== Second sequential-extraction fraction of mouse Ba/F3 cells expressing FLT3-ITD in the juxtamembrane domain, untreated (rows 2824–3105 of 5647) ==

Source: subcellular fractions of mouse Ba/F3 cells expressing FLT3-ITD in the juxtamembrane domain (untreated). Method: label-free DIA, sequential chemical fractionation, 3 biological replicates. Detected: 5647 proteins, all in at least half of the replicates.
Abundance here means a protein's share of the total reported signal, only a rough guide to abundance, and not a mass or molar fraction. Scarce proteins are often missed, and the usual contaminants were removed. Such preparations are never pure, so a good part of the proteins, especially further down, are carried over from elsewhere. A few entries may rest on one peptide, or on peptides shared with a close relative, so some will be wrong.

{"Gene name": "Homer1", "Abundance (ppm)": 31, "Seen in": "3/3"}
{"Gene name": "Riox1", "Abundance (ppm)": 31, "Seen in": "3/3"}
{"Gene name": "Mrpl14", "Abundance (ppm)": 31, "Seen in": "3/3"}
{"Gene name": "Npepps", "Abundance (ppm)": 31, "Seen in": "3/3"}
{"Gene name": "Nudcd1", "Abundance (ppm)": 31, "Seen in": "3/3"}
{"Gene name": "Ppfia1", "Abundance (ppm)": 31, "Seen in": "3/3"}
{"Gene name": "Tmed4", "Abundance (ppm)": 31, "Seen in": "3/3"}
{"Gene name": "Igbp1", "Abundance (ppm)": 31, "Seen in": "3/3"}
{"Gene name": "Eif4e2", "Abundance (ppm)": 31, "Seen in": "3/3"}
{"Gene name": "Pafah1b2", "Abundance (ppm)": 31, "Seen in": "3/3"}
{"Gene name": "Rad54l2", "Abundance (ppm)": 31, "Seen in": "3/3"}
{"Gene name": "Rnpep", "Abundance (ppm)": 31, "Seen in": "3/3"}
{"Gene name": "Gm6133", "Abundance (ppm)": 31, "Seen in": "3/3"}
{"Gene name": "Akap13", "Abundance (ppm)": 31, "Seen in": "3/3"}
{"Gene name": "Eps8", "Abundance (ppm)": 31, "Seen in": "3/3"}
{"Gene name": "Rab3gap1", "Abundance (ppm)": 31, "Seen in": "3/3"}
{"Gene name": "Fam32a", "Abundance (ppm)": 31, "Seen in": "3/3"}
{"Gene name": "Krit1", "Abundance (ppm)": 31, "Seen in": "3/3"}
{"Gene name": "Sapcd2", "Abundance (ppm)": 31, "Seen in": "3/3"}
{"Gene name": "Ncoa6", "Abundance (ppm)": 31, "Seen in": "3/3"}
{"Gene name": "Apaf1", "Abundance (ppm)": 31, "Seen in": "3/3"}
{"Gene name": "Foxp4", "Abundance (ppm)": 31, "Seen in": "3/3"}
{"Gene name": "Rpp25l", "Abundance (ppm)": 31, "Seen in": "3/3"}
{"Gene name": "Mavs", "Abundance (ppm)": 31, "Seen in": "3/3"}
{"Gene name": "Rps6kb2", "Abundance (ppm)": 31, "Seen in": "3/3"}
{"Gene name": "Hook3", "Abundance (ppm)": 31, "Seen in": "3/3"}
{"Gene name": "Atp6v1c1", "Abundance (ppm)": 31, "Seen in": "3/3"}
{"Gene name": "Ralb", "Abundance (ppm)": 31, "Seen in": "3/3"}
{"Gene name": "Scfd1", "Abundance (ppm)": 31, "Seen in": "3/3"}
{"Gene name": "Bcat2", "Abundance (ppm)": 31, "Seen in": "3/3"}
{"Gene name": "Tcf12", "Abundance (ppm)": 31, "Seen in": "3/3"}
{"Gene name": "Fpgt", "Abundance (ppm)": 31, "Seen in": "2/3"}
{"Gene name": "Sec61a1", "Abundance (ppm)": 30, "Seen in": "3/3"}
{"Gene name": "Bet1", "Abundance (ppm)": 30, "Seen in": "3/3"}
{"Gene name": "Slfn9", "Abundance (ppm)": 30, "Seen in": "3/3"}
{"Gene name": "Gas2l3", "Abundance (ppm)": 30, "Seen in": "3/3"}
{"Gene name": "Nub1", "Abundance (ppm)": 30, "Seen in": "3/3"}
{"Gene name": "Rbms1", "Abundance (ppm)": 30, "Seen in": "3/3"}
{"Gene name": "Eya3", "Abundance (ppm)": 30, "Seen in": "3/3"}
{"Gene name": "Ing1", "Abundance (ppm)": 30, "Seen in": "3/3"}
{"Gene name": "Foxo3", "Abundance (ppm)": 30, "Seen in": "3/3"}
{"Gene name": "Psmg3", "Abundance (ppm)": 30, "Seen in": "3/3"}
{"Gene name": "Chmp2b", "Abundance (ppm)": 30, "Seen in": "3/3"}
{"Gene name": "Acsf2", "Abundance (ppm)": 30, "Seen in": "3/3"}
{"Gene name": "Pno1", "Abundance (ppm)": 30, "Seen in": "3/3"}
{"Gene name": "Emd", "Abundance (ppm)": 30, "Seen in": "3/3"}
{"Gene name": "Wdr92", "Abundance (ppm)": 30, "Seen in": "3/3"}
{"Gene name": "Eps15", "Abundance (ppm)": 30, "Seen in": "3/3"}
{"Gene name": "Mxi1", "Abundance (ppm)": 30, "Seen in": "3/3"}
{"Gene name": "Acp6", "Abundance (ppm)": 30, "Seen in": "3/3"}
{"Gene name": "Synj1", "Abundance (ppm)": 30, "Seen in": "3/3"}
{"Gene name": "Med29", "Abundance (ppm)": 30, "Seen in": "3/3"}
{"Gene name": "Ube2t", "Abundance (ppm)": 30, "Seen in": "3/3"}
{"Gene name": "Vbp1", "Abundance (ppm)": 30, "Seen in": "3/3"}
{"Gene name": "Cetn3", "Abundance (ppm)": 30, "Seen in": "3/3"}
{"Gene name": "Trappc12", "Abundance (ppm)": 30, "Seen in": "3/3"}
{"Gene name": "Nol7", "Abundance (ppm)": 30, "Seen in": "3/3"}
{"Gene name": "Rab27a", "Abundance (ppm)": 30, "Seen in": "3/3"}
{"Gene name": "Med31", "Abundance (ppm)": 30, "Seen in": "3/3"}
{"Gene name": "Plin2", "Abundance (ppm)": 30, "Seen in": "3/3"}
{"Gene name": "Ammecr1", "Abundance (ppm)": 30, "Seen in": "3/3"}
{"Gene name": "Mpp1", "Abundance (ppm)": 30, "Seen in": "3/3"}
{"Gene name": "Dnpep", "Abundance (ppm)": 30, "Seen in": "3/3"}
{"Gene name": "Paip2", "Abundance (ppm)": 30, "Seen in": "3/3"}
{"Gene name": "Erbin", "Abundance (ppm)": 30, "Seen in": "3/3"}
{"Gene name": "Cnpy4", "Abundance (ppm)": 30, "Seen in": "3/3"}
{"Gene name": "Bid", "Abundance (ppm)": 30, "Seen in": "3/3"}
{"Gene name": "Unc45a", "Abundance (ppm)": 30, "Seen in": "3/3"}
{"Gene name": "Bub1", "Abundance (ppm)": 30, "Seen in": "3/3"}
{"Gene name": "Mrpl38", "Abundance (ppm)": 30, "Seen in": "3/3"}
{"Gene name": "Bcl7a", "Abundance (ppm)": 30, "Seen in": "3/3"}
{"Gene name": "Sdcbp", "Abundance (ppm)": 30, "Seen in": "3/3"}
{"Gene name": "Stat3", "Abundance (ppm)": 30, "Seen in": "3/3"}
{"Gene name": "Bles03", "Abundance (ppm)": 30, "Seen in": "3/3"}
{"Gene name": "Krr1", "Abundance (ppm)": 30, "Seen in": "3/3"}
{"Gene name": "Caap1", "Abundance (ppm)": 30, "Seen in": "3/3"}
{"Gene name": "Zpr1", "Abundance (ppm)": 30, "Seen in": "3/3"}
{"Gene name": "Dhx29", "Abundance (ppm)": 30, "Seen in": "3/3"}
{"Gene name": "Kif20a", "Abundance (ppm)": 29, "Seen in": "3/3"}
{"Gene name": "Pdk3", "Abundance (ppm)": 29, "Seen in": "3/3"}
{"Gene name": "Tubg1", "Abundance (ppm)": 29, "Seen in": "3/3"}
{"Gene name": "Dimt1", "Abundance (ppm)": 29, "Seen in": "3/3"}
{"Gene name": "Dpcd", "Abundance (ppm)": 29, "Seen in": "3/3"}
{"Gene name": "Asb3", "Abundance (ppm)": 29, "Seen in": "3/3"}
{"Gene name": "Bin2", "Abundance (ppm)": 29, "Seen in": "3/3"}
{"Gene name": "Epb41", "Abundance (ppm)": 29, "Seen in": "3/3"}
{"Gene name": "Ppa2", "Abundance (ppm)": 29, "Seen in": "3/3"}
{"Gene name": "Irak3", "Abundance (ppm)": 29, "Seen in": "3/3"}
{"Gene name": "Alyref2", "Abundance (ppm)": 29, "Seen in": "3/3"}
{"Gene name": "Naxe", "Abundance (ppm)": 29, "Seen in": "3/3"}
{"Gene name": "Acap2", "Abundance (ppm)": 29, "Seen in": "3/3"}
{"Gene name": "Nt5c2", "Abundance (ppm)": 29, "Seen in": "3/3"}
{"Gene name": "Fbxo28", "Abundance (ppm)": 29, "Seen in": "3/3"}
{"Gene name": "Prkacb", "Abundance (ppm)": 29, "Seen in": "3/3"}
{"Gene name": "Baz2b", "Abundance (ppm)": 29, "Seen in": "3/3"}
{"Gene name": "Ube2b", "Abundance (ppm)": 29, "Seen in": "3/3"}
{"Gene name": "Gabpb1", "Abundance (ppm)": 29, "Seen in": "3/3"}
{"Gene name": "Pnp", "Abundance (ppm)": 29, "Seen in": "3/3"}
{"Gene name": "Nans", "Abundance (ppm)": 29, "Seen in": "3/3"}
{"Gene name": "Zmym5", "Abundance (ppm)": 29, "Seen in": "3/3"}
{"Gene name": "Rpp38", "Abundance (ppm)": 29, "Seen in": "3/3"}
{"Gene name": "Arhgap6", "Abundance (ppm)": 29, "Seen in": "3/3"}
{"Gene name": "Camlg", "Abundance (ppm)": 29, "Seen in": "2/3"}
{"Gene name": "Vamp4", "Abundance (ppm)": 29, "Seen in": "3/3"}
{"Gene name": "Zmynd8", "Abundance (ppm)": 29, "Seen in": "3/3"}
{"Gene name": "Ice2", "Abundance (ppm)": 29, "Seen in": "3/3"}
{"Gene name": "Rnf4", "Abundance (ppm)": 29, "Seen in": "3/3"}
{"Gene name": "Kansl3", "Abundance (ppm)": 29, "Seen in": "3/3"}
{"Gene name": "Upf2", "Abundance (ppm)": 29, "Seen in": "3/3"}
{"Gene name": "Cactin", "Abundance (ppm)": 29, "Seen in": "3/3"}
{"Gene name": "Pdcd4", "Abundance (ppm)": 29, "Seen in": "3/3"}
{"Gene name": "Haus1", "Abundance (ppm)": 29, "Seen in": "3/3"}
{"Gene name": "Nfix", "Abundance (ppm)": 29, "Seen in": "3/3"}
{"Gene name": "Pnpt1", "Abundance (ppm)": 29, "Seen in": "3/3"}
{"Gene name": "Mrps9", "Abundance (ppm)": 29, "Seen in": "3/3"}
{"Gene name": "Ticrr", "Abundance (ppm)": 29, "Seen in": "3/3"}
{"Gene name": "Jak3", "Abundance (ppm)": 29, "Seen in": "2/3"}
{"Gene name": "Strn4", "Abundance (ppm)": 29, "Seen in": "3/3"}
{"Gene name": "Surf4", "Abundance (ppm)": 29, "Seen in": "3/3"}
{"Gene name": "Arl8a", "Abundance (ppm)": 29, "Seen in": "3/3"}
{"Gene name": "Slc7a1", "Abundance (ppm)": 29, "Seen in": "3/3"}
{"Gene name": "Lipt2", "Abundance (ppm)": 28, "Seen in": "3/3"}
{"Gene name": "Knop1", "Abundance (ppm)": 28, "Seen in": "3/3"}
{"Gene name": "Pdrg1", "Abundance (ppm)": 28, "Seen in": "3/3"}
{"Gene name": "Snap29", "Abundance (ppm)": 28, "Seen in": "3/3"}
{"Gene name": "Scyl2", "Abundance (ppm)": 28, "Seen in": "3/3"}
{"Gene name": "Mphosph6", "Abundance (ppm)": 28, "Seen in": "3/3"}
{"Gene name": "Epdr1", "Abundance (ppm)": 28, "Seen in": "3/3"}
{"Gene name": "Tmed8", "Abundance (ppm)": 28, "Seen in": "3/3"}
{"Gene name": "Mat2b", "Abundance (ppm)": 28, "Seen in": "3/3"}
{"Gene name": "Agps", "Abundance (ppm)": 28, "Seen in": "3/3"}
{"Gene name": "Bend3", "Abundance (ppm)": 28, "Seen in": "3/3"}
{"Gene name": "Zfat", "Abundance (ppm)": 28, "Seen in": "3/3"}
{"Gene name": "Mau2", "Abundance (ppm)": 28, "Seen in": "3/3"}
{"Gene name": "Ap3s1", "Abundance (ppm)": 28, "Seen in": "3/3"}
{"Gene name": "Dap3", "Abundance (ppm)": 28, "Seen in": "3/3"}
{"Gene name": "Eipr1", "Abundance (ppm)": 28, "Seen in": "3/3"}
{"Gene name": "Usf1", "Abundance (ppm)": 28, "Seen in": "3/3"}
{"Gene name": "Ahsa2", "Abundance (ppm)": 28, "Seen in": "3/3"}
{"Gene name": "Asf1a", "Abundance (ppm)": 28, "Seen in": "3/3"}
{"Gene name": "Lipa", "Abundance (ppm)": 28, "Seen in": "3/3"}
{"Gene name": "Enkd1", "Abundance (ppm)": 28, "Seen in": "3/3"}
{"Gene name": "Sumf2", "Abundance (ppm)": 28, "Seen in": "3/3"}
{"Gene name": "Pgm2", "Abundance (ppm)": 28, "Seen in": "3/3"}
{"Gene name": "Cdyl", "Abundance (ppm)": 28, "Seen in": "3/3"}
{"Gene name": "Mcm10", "Abundance (ppm)": 28, "Seen in": "3/3"}
{"Gene name": "Szt2", "Abundance (ppm)": 28, "Seen in": "3/3"}
{"Gene name": "Usp19", "Abundance (ppm)": 28, "Seen in": "3/3"}
{"Gene name": "Vps13a", "Abundance (ppm)": 28, "Seen in": "3/3"}
{"Gene name": "Kdm2b", "Abundance (ppm)": 28, "Seen in": "3/3"}
{"Gene name": "Cdkal1", "Abundance (ppm)": 28, "Seen in": "3/3"}
{"Gene name": "Chtf18", "Abundance (ppm)": 28, "Seen in": "3/3"}
{"Gene name": "Mob2", "Abundance (ppm)": 28, "Seen in": "3/3"}
{"Gene name": "Tor1aip1", "Abundance (ppm)": 28, "Seen in": "3/3"}
{"Gene name": "Pcgf6", "Abundance (ppm)": 28, "Seen in": "3/3"}
{"Gene name": "Rcn2", "Abundance (ppm)": 28, "Seen in": "3/3"}
{"Gene name": "Ndufab1", "Abundance (ppm)": 28, "Seen in": "3/3"}
{"Gene name": "Zyx", "Abundance (ppm)": 28, "Seen in": "3/3"}
{"Gene name": "Ccnl1", "Abundance (ppm)": 28, "Seen in": "3/3"}
{"Gene name": "Fndc3a", "Abundance (ppm)": 28, "Seen in": "3/3"}
{"Gene name": "Mapre2", "Abundance (ppm)": 28, "Seen in": "3/3"}
{"Gene name": "Phf20", "Abundance (ppm)": 27, "Seen in": "3/3"}
{"Gene name": "Ssbp3", "Abundance (ppm)": 27, "Seen in": "3/3"}
{"Gene name": "Fcho1", "Abundance (ppm)": 27, "Seen in": "3/3"}
{"Gene name": "Lypla1", "Abundance (ppm)": 27, "Seen in": "3/3"}
{"Gene name": "Ciapin1", "Abundance (ppm)": 27, "Seen in": "3/3"}
{"Gene name": "Ddx56", "Abundance (ppm)": 27, "Seen in": "3/3"}
{"Gene name": "Dcxr", "Abundance (ppm)": 27, "Seen in": "3/3"}
{"Gene name": "Sec61g", "Abundance (ppm)": 27, "Seen in": "3/3"}
{"Gene name": "Cisd2", "Abundance (ppm)": 27, "Seen in": "3/3"}
{"Gene name": "Nhlrc2", "Abundance (ppm)": 27, "Seen in": "3/3"}
{"Gene name": "Fam111a", "Abundance (ppm)": 27, "Seen in": "3/3"}
{"Gene name": "Itm2b", "Abundance (ppm)": 27, "Seen in": "3/3"}
{"Gene name": "Mpp5", "Abundance (ppm)": 27, "Seen in": "3/3"}
{"Gene name": "Tmem168", "Abundance (ppm)": 27, "Seen in": "3/3"}
{"Gene name": "Taf3", "Abundance (ppm)": 27, "Seen in": "3/3"}
{"Gene name": "Ascc2", "Abundance (ppm)": 27, "Seen in": "3/3"}
{"Gene name": "Sinhcaf", "Abundance (ppm)": 27, "Seen in": "3/3"}
{"Gene name": "Manba", "Abundance (ppm)": 27, "Seen in": "3/3"}
{"Gene name": "Dbt", "Abundance (ppm)": 27, "Seen in": "3/3"}
{"Gene name": "Fryl", "Abundance (ppm)": 27, "Seen in": "3/3"}
{"Gene name": "Top3b", "Abundance (ppm)": 27, "Seen in": "3/3"}
{"Gene name": "Rnf25", "Abundance (ppm)": 27, "Seen in": "3/3"}
{"Gene name": "Pklr", "Abundance (ppm)": 27, "Seen in": "3/3"}
{"Gene name": "Cenpe", "Abundance (ppm)": 27, "Seen in": "3/3"}
{"Gene name": "Cst3", "Abundance (ppm)": 27, "Seen in": "3/3"}
{"Gene name": "Prmt3", "Abundance (ppm)": 27, "Seen in": "3/3"}
{"Gene name": "Cblb", "Abundance (ppm)": 27, "Seen in": "3/3"}
{"Gene name": "Tubb3", "Abundance (ppm)": 27, "Seen in": "3/3"}
{"Gene name": "Aff4", "Abundance (ppm)": 27, "Seen in": "3/3"}
{"Gene name": "Jade2", "Abundance (ppm)": 27, "Seen in": "3/3"}
{"Gene name": "Pla2g16", "Abundance (ppm)": 27, "Seen in": "3/3"}
{"Gene name": "Txlng", "Abundance (ppm)": 27, "Seen in": "3/3"}
{"Gene name": "Pik3c3", "Abundance (ppm)": 27, "Seen in": "3/3"}
{"Gene name": "Acsl1", "Abundance (ppm)": 27, "Seen in": "3/3"}
{"Gene name": "N4bp2", "Abundance (ppm)": 27, "Seen in": "3/3"}
{"Gene name": "Cdc40", "Abundance (ppm)": 27, "Seen in": "3/3"}
{"Gene name": "Emilin2", "Abundance (ppm)": 27, "Seen in": "3/3"}
{"Gene name": "Vti1b", "Abundance (ppm)": 27, "Seen in": "3/3"}
{"Gene name": "Setx", "Abundance (ppm)": 27, "Seen in": "3/3"}
{"Gene name": "Grn", "Abundance (ppm)": 27, "Seen in": "3/3"}
{"Gene name": "Aplf", "Abundance (ppm)": 27, "Seen in": "3/3"}
{"Gene name": "Acox1", "Abundance (ppm)": 27, "Seen in": "3/3"}
{"Gene name": "Fuca1", "Abundance (ppm)": 27, "Seen in": "3/3"}
{"Gene name": "Prps2", "Abundance (ppm)": 27, "Seen in": "3/3"}
{"Gene name": "Ddx50", "Abundance (ppm)": 27, "Seen in": "3/3"}
{"Gene name": "Setdb1", "Abundance (ppm)": 27, "Seen in": "3/3"}
{"Gene name": "Zfp654", "Abundance (ppm)": 27, "Seen in": "3/3"}
{"Gene name": "Sord", "Abundance (ppm)": 27, "Seen in": "3/3"}
{"Gene name": "Gm340", "Abundance (ppm)": 27, "Seen in": "3/3"}
{"Gene name": "Rnf219", "Abundance (ppm)": 27, "Seen in": "3/3"}
{"Gene name": "Nup58", "Abundance (ppm)": 27, "Seen in": "3/3"}
{"Gene name": "Ube4b", "Abundance (ppm)": 27, "Seen in": "3/3"}
{"Gene name": "Surf2", "Abundance (ppm)": 27, "Seen in": "3/3"}
{"Gene name": "Brap", "Abundance (ppm)": 27, "Seen in": "3/3"}
{"Gene name": "Stk19", "Abundance (ppm)": 26, "Seen in": "3/3"}
{"Gene name": "Inf2", "Abundance (ppm)": 26, "Seen in": "3/3"}
{"Gene name": "Prorsd1", "Abundance (ppm)": 26, "Seen in": "3/3"}
{"Gene name": "Ankzf1", "Abundance (ppm)": 26, "Seen in": "3/3"}
{"Gene name": "Fdxr", "Abundance (ppm)": 26, "Seen in": "3/3"}
{"Gene name": "Txndc17", "Abundance (ppm)": 26, "Seen in": "3/3"}
{"Gene name": "Casp8", "Abundance (ppm)": 26, "Seen in": "3/3"}
{"Gene name": "Lcmt2", "Abundance (ppm)": 26, "Seen in": "3/3"}
{"Gene name": "Wdr26", "Abundance (ppm)": 26, "Seen in": "3/3"}
{"Gene name": "Sash3", "Abundance (ppm)": 26, "Seen in": "3/3"}
{"Gene name": "Gpatch1", "Abundance (ppm)": 26, "Seen in": "3/3"}
{"Gene name": "Sp100", "Abundance (ppm)": 26, "Seen in": "3/3"}
{"Gene name": "Ccz1", "Abundance (ppm)": 26, "Seen in": "3/3"}
{"Gene name": "Rbmx2", "Abundance (ppm)": 26, "Seen in": "3/3"}
{"Gene name": "Phf2", "Abundance (ppm)": 26, "Seen in": "3/3"}
{"Gene name": "Tbrg4", "Abundance (ppm)": 26, "Seen in": "3/3"}
{"Gene name": "Mrpl30", "Abundance (ppm)": 26, "Seen in": "2/3"}
{"Gene name": "Itprid2", "Abundance (ppm)": 26, "Seen in": "2/3"}
{"Gene name": "Xpa", "Abundance (ppm)": 26, "Seen in": "3/3"}
{"Gene name": "Rnf130", "Abundance (ppm)": 26, "Seen in": "3/3"}
{"Gene name": "Fam98c", "Abundance (ppm)": 26, "Seen in": "3/3"}
{"Gene name": "B4galnt1", "Abundance (ppm)": 26, "Seen in": "3/3"}
{"Gene name": "Tm9sf3", "Abundance (ppm)": 26, "Seen in": "3/3"}
{"Gene name": "Smg8", "Abundance (ppm)": 26, "Seen in": "3/3"}
{"Gene name": "Ppp2cb", "Abundance (ppm)": 26, "Seen in": "3/3"}
{"Gene name": "Uba3", "Abundance (ppm)": 26, "Seen in": "3/3"}
{"Gene name": "Strn3", "Abundance (ppm)": 26, "Seen in": "3/3"}
{"Gene name": "Cnot11", "Abundance (ppm)": 26, "Seen in": "3/3"}
{"Gene name": "Pmm2", "Abundance (ppm)": 26, "Seen in": "3/3"}
{"Gene name": "Mier1", "Abundance (ppm)": 26, "Seen in": "3/3"}
{"Gene name": "Ensa", "Abundance (ppm)": 26, "Seen in": "3/3"}
{"Gene name": "Trim56", "Abundance (ppm)": 26, "Seen in": "3/3"}
{"Gene name": "Sntb2", "Abundance (ppm)": 26, "Seen in": "3/3"}
{"Gene name": "Asl", "Abundance (ppm)": 26, "Seen in": "3/3"}
{"Gene name": "Usp8", "Abundance (ppm)": 26, "Seen in": "3/3"}
{"Gene name": "Spen", "Abundance (ppm)": 26, "Seen in": "3/3"}
{"Gene name": "Aff1", "Abundance (ppm)": 26, "Seen in": "3/3"}
{"Gene name": "Jpt1", "Abundance (ppm)": 26, "Seen in": "3/3"}
{"Gene name": "Nfrkb", "Abundance (ppm)": 26, "Seen in": "3/3"}
{"Gene name": "Knstrn", "Abundance (ppm)": 26, "Seen in": "3/3"}
{"Gene name": "Leng1", "Abundance (ppm)": 26, "Seen in": "3/3"}
{"Gene name": "Zfp512b", "Abundance (ppm)": 26, "Seen in": "3/3"}
{"Gene name": "Wrnip1", "Abundance (ppm)": 26, "Seen in": "3/3"}
{"Gene name": "Rap2b", "Abundance (ppm)": 26, "Seen in": "3/3"}
{"Gene name": "Arfgap1", "Abundance (ppm)": 26, "Seen in": "3/3"}
{"Gene name": "Trappc6b", "Abundance (ppm)": 26, "Seen in": "3/3"}
{"Gene name": "Ppp2r5c", "Abundance (ppm)": 26, "Seen in": "3/3"}
{"Gene name": "Lrba", "Abundance (ppm)": 26, "Seen in": "3/3"}
{"Gene name": "Ndufv1", "Abundance (ppm)": 26, "Seen in": "3/3"}
{"Gene name": "Patl1", "Abundance (ppm)": 26, "Seen in": "3/3"}
{"Gene name": "Gemin2", "Abundance (ppm)": 25, "Seen in": "3/3"}
{"Gene name": "Fbxl6", "Abundance (ppm)": 25, "Seen in": "3/3"}
{"Gene name": "Tet3", "Abundance (ppm)": 25, "Seen in": "3/3"}
{"Gene name": "Golga1", "Abundance (ppm)": 25, "Seen in": "3/3"}
{"Gene name": "Acadsb", "Abundance (ppm)": 25, "Seen in": "3/3"}
{"Gene name": "Elac2", "Abundance (ppm)": 25, "Seen in": "3/3"}
{"Gene name": "Nxt1", "Abundance (ppm)": 25, "Seen in": "3/3"}
{"Gene name": "Akr1c13", "Abundance (ppm)": 25, "Seen in": "3/3"}
{"Gene name": "Scfd2", "Abundance (ppm)": 25, "Seen in": "3/3"}
{"Gene name": "Thap12", "Abundance (ppm)": 25, "Seen in": "3/3"}
{"Gene name": "Wdr7", "Abundance (ppm)": 25, "Seen in": "3/3"}
{"Gene name": "Nfatc3", "Abundance (ppm)": 25, "Seen in": "3/3"}
{"Gene name": "Tut4", "Abundance (ppm)": 25, "Seen in": "3/3"}
{"Gene name": "Mrps27", "Abundance (ppm)": 25, "Seen in": "3/3"}
{"Gene name": "Vps51", "Abundance (ppm)": 25, "Seen in": "3/3"}
{"Gene name": "Pkn1", "Abundance (ppm)": 25, "Seen in": "3/3"}
{"Gene name": "Vti1a", "Abundance (ppm)": 25, "Seen in": "3/3"}